# Danio rerio igf2bp2b Insulin-like growth factor 2 mRNA-binding protein 2b

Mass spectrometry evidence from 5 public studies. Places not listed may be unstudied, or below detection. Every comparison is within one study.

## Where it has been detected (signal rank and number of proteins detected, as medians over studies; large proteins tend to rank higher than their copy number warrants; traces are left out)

- liver — #2000 of 5200 (1 study)
- eye — #1500 of 2700 (1 study)
- PAC2 cells — #2500 of 6400 (1 study)
- larval trunk — #2800 of 5700 (1 study)
- sperm — #3100 of 4700 (1 study)